**Mus musculus Bbs1 (BBSome complex member BBS1)**

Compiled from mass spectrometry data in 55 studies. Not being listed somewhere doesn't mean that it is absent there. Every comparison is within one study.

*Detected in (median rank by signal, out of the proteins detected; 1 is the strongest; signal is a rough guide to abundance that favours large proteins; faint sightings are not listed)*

neural retina; rank 1400 of 6200 (2 studies, 1100 to 1600)
retina; rank 1200 of 4500 (11 studies, middle half 840 to 1400)
round spermatids; rank 2600 of 6100 (2 studies, 2400 to 2800)
testis; rank 2600 of 5900 (5 studies, 2600 to 4700)
nucleus pulposus; rank 2400 of 4300 (1 study)
paw skin; rank 3100 of 6900 (2 studies, 2200 to 3900)
striatum; rank 3100 of 6500 (3 studies, 2900 to 4700)
glomeruli; rank 4000 of 9700 (1 study)
hippocampus; rank 3400 of 6000 (3 studies, 2700 to 3800)
hypothalamus; rank 3600 of 6600 (2 studies, 3300 to 3900)
cerebral cortex; rank 4200 of 8600 (1 study)
hippocampal neurons; rank 4000 of 7300 (2 studies, 3500 to 4400)
brain endothelial cells; rank 4000 of 7200 (1 study)
pancreatic islets; rank 4400 of 8500 (2 studies, 3800 to 5100)
mIMCD3 cells; rank 3700 of 5500 (1 study)
brain; rank 4800 of 8100 (6 studies, 2100 to 6400)
forebrain; rank 4900 of 7600 (1 study)
MIN6 cells; rank 5100 of 8300 (1 study)
lung; rank 5700 of 8800 (2 studies, 5500 to 6000)
thalamus; rank 6000 of 8800 (1 study)

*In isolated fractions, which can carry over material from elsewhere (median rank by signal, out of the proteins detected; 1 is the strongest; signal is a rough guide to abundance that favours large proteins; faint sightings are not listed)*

retina photoreceptor segments, photoreceptor segments; rank 300 of 3000 (1 study)
retina, membranes; rank 520 of 4200 (1 study)
retina outer nuclear layer, outer nuclear layer; rank 470 of 3200 (1 study)

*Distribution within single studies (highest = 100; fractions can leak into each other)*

paw skin 100, dorsal spinal cord 26, dorsal root ganglion 21
olfactory bulb 100, septum 78, striatum 67, tectum 53, down to cerebellum 30

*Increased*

4 weeks vs 1 week of age — kidney of C57BL/6J mice — 4.4-fold (n=10)
zygotene vs leptotene spermatocytes — sorted male germ cells from mouse testis — 4-fold (n=3)
early pachytene vs zygotene spermatocytes — sorted male germ cells from mouse testis — 1.9-fold (n=3)
4 weeks vs 1 week of age — spleen of C57BL/6J mice — 2.2-fold (n=10)

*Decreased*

AdipoR1 knockout vs wild type — neural retina of mice — quantified only in WT retina (n=6)
Rho P23H/WT retinitis pigmentosa model vs wild type — retinas of adult C57BL/6J mice — 2.2-fold (n=8)
spared nerve injury vs sham surgery, 14 days after — sciatic nerve of 4-week-old male mice — 1.5-fold (n=6)

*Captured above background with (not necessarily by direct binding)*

wild-type Cplx4 peptide pull-down vs SNARE-binding-deficient mutant Cplx4 peptide pull-down — Cplx4 peptide affinity purifications from detergent extracts of adult mouse retina — 3-fold (n=6, technical repeats)

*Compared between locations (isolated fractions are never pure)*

isolated brain endothelial cells vs full brain tissue — Mus musculus — 2.6-fold higher (n=4)
cerebellum vs frontal cortex — Mus musculus — 1.6-fold lower (n=8)
outer nuclear layer vs photoreceptor segments, in control mice — Mus musculus — 1.8-fold lower (n=6)